## Threonylcarbamoyladenosine tRNA methylthiotransferase (Y92H12BL.1) in Caenorhabditis elegans

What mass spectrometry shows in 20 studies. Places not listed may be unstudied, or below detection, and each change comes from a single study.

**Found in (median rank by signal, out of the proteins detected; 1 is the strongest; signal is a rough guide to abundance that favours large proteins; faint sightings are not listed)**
- whole animal | no. 1400 of 5500 (2 studies, 1300 to 1600)
- L4 larva | no. 1700 of 6000 (1 study)
- gonad | no. 1200 of 2500 (1 study)
- young adult | no. 1800 of 5200 (2 studies, 1400 to 2200)
- whole organism | no. 1800 of 4500 (5 studies, 1400 to 2300)
- intestine | no. 1200 of 1800 (1 study)
- whole body | no. 2000 of 5200 (6 studies, 1600 to 2700)
- larva | no. 1600 of 3300 (1 study)
- dauer larva | no. 2100 of 3100 (1 study)

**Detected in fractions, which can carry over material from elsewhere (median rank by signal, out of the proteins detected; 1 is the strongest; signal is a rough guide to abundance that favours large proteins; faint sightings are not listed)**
- L4 larva, mitochondria | no. 800 of 5900 (1 study)

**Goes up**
- added Sip1 vs no added chaperone [insoluble fraction of lysate from non-synchronized hsp-17 deletion Caenorhabditis elegans heated at 37 °C]: 2.1-fold (n=4)
- ncl-1 RNAi vs control RNAi at adult day 6 [whole adult Caenorhabditis elegans worms fed E. coli HT115]: 1.5-fold (n=5)
- ncl-1 RNAi vs control RNAi at adult day 12 [whole adult Caenorhabditis elegans worms fed E. coli HT115]: 1.6-fold (n=5)

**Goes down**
- UV-B (60 mJ/cm2, 6 h) vs mock treatment [whole L1 larvae of Caenorhabditis elegans (wild type N2)]: 2.2-fold (n=5)
- UV-B (60 mJ/cm2, 6 h) vs mock treatment [whole L1 larvae of Caenorhabditis elegans lin-52(n771) mutants]: 2-fold (n=5)

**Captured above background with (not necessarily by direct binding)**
- Sip1 pull-down vs pre-immune serum control, at 20 °C [antiserum co-immunoprecipitations from lysate of mixed-stage Caenorhabditis elegans worms]: quantified only in Sip1 20 °C (n=3)
- Hsp16.2 pull-down vs pre-immune serum control, at 20 °C [antiserum co-immunoprecipitations from lysate of mixed-stage Caenorhabditis elegans worms]: quantified only in Hsp16.2 20 °C (n=3)
- Sip1 pull-down vs pre-immune serum control, at 37 °C [antiserum co-immunoprecipitations from lysate of mixed-stage Caenorhabditis elegans worms]: quantified only in Sip1 37 °C (n=3)
- SUTU-7::TurboID pull-down vs rab-3 promoter TurboID control pull-down [streptavidin pull-downs from whole-worm lysates of Caenorhabditis elegans]: 26-fold (n=3)

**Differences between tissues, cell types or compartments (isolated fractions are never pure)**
- gonad vs intestine, single-worm tissue [Caenorhabditis elegans]: 3.8-fold higher (n=6)